# Gallus gallus ITPR2 Inositol 1,4,5-trisphosphate receptor [F1P1X4]

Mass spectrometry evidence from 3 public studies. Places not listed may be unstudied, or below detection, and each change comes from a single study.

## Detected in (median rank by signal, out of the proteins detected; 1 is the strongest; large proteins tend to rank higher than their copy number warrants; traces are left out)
bursa of Fabricius (Gallus gallus with Reticuloendotheliosis virus); rank 800 of 5600 (1 study)
liver; rank 3700 of 5300 (1 study)

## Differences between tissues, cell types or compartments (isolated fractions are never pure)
migrasomes (collagen) vs cell body [Gallus gallus embryo cells]: 2.3× higher (n=3)